# SPCC4B3.06c – NAD(P)H-dependent FMN reductase C4B3.06c in Schizosaccharomyces pombe

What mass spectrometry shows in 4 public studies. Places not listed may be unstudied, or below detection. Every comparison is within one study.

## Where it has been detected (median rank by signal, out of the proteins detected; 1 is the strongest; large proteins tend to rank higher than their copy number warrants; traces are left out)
• cultured cells; rank 1500 of 3000 (2 studies, 1000 to 1900)

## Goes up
• phosphate-free medium for 8 h vs before starvation — Schizosaccharomyces pombe whole-cell lysates — 1.3x
• phosphate-free medium for 12 h vs before starvation — Schizosaccharomyces pombe whole-cell lysates — 1.5x
• phosphate-free medium for 24 h vs before starvation — Schizosaccharomyces pombe whole-cell lysates — 1.7x
• phosphate starvation for 12 h vs phosphate-replete medium — culture medium of Schizosaccharomyces pombe cells grown in defined synthetic medium for 12 h — 2.2x (n=3)